**T cell receptor alpha variable 19 (TRAV19) in Homo sapiens**

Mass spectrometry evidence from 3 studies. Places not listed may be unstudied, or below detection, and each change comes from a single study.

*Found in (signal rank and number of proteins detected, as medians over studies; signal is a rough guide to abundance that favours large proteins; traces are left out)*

- HPB-ALL cells — #1600 of 3200 (1 study)

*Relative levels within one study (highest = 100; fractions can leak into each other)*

- HPB-ALL cells 100, TMD5 cells 13, CCRF-SB cells 11, RPMI-8402 cells 11, down to HAL-01 cells 8

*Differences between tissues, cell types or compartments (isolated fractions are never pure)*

- membrane/organelle fraction vs cytosol, resting cells [Homo sapiens CD4+ T cells]: 3.6× higher (n=3)